Mus musculus Proactivator polypeptide-like 1 (Psapl1)

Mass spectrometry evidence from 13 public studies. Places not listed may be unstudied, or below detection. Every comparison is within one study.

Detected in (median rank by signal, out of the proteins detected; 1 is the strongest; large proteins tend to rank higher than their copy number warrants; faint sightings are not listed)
stomach — rank 1500 of 7700 (3 studies, 1300 to 4100)
gastric epithelial cells — rank 1200 of 4400 (1 study)
paw skin — rank 1500 of 6900 (2 studies, 1400 to 1500)
skin — rank 1400 of 5400 (2 studies, 920 to 1900)
urine — rank 980 of 2000 (1 study)
saliva — rank 1300 of 2700 (1 study)
forepaw — rank 1700 of 3500 (1 study)
back skin — rank 2200 of 3600 (1 study)

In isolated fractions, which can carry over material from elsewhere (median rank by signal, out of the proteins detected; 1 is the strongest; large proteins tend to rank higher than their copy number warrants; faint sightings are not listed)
prostate organoids, culture medium — rank 44 of 310 (1 study)

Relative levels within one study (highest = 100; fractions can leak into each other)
paw skin 100

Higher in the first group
back skin of adult mice | cligosiban vs vehicle gel, both with imiquimod | 1.7-fold (n=6)
back skin of adult mice | anti-IL-17RA antibody vs vehicle gel, both with imiquimod | 1.8-fold (n=6)

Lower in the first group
cultured mouse keratinocytes co-cultured with dermal fibroblasts | Foxn1 overexpression vs GFP control, both in normoxia | 1.7-fold
secreted proteins in conditioned medium of mouse prostate organoids carrying a doxycycline-inducible ERG vector | doxycycline-induced ERG expression vs untreated | 1.6-fold (n=4)